== Zymomonas mobilis ZMO0270 (Uncharacterized protein) ==

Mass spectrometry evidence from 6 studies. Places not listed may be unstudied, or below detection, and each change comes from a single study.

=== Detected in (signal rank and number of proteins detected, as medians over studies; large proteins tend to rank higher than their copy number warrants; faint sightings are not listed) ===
cultured cells  rank 480 of 1500 (6 studies, 450 to 560)

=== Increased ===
sucrose-adapted growth vs glucose growth [cell pellets of Zymomonas mobilis ZM4 expressing Caulobacter crescentus glycosyl hydrolase GH3]: 1.6× (n=3)

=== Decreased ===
cellobiose-adapted growth vs glucose growth [extracellular fraction (culture supernatant) of Zymomonas mobilis ZM4 expressing Caulobacter crescentus glycosyl hydrolase GH3]: 3.7× (n=3)
aerobic vs anaerobic growth, rich medium, stationary phase [Zymomonas mobilis ZM4 cells grown in rich medium with glucose]: 1.6× (n=3)
0.15 M isobutanol vs untreated minimal medium [Zymomonas mobilis ZM4 cultures grown anaerobically]: 1.6× (n=4)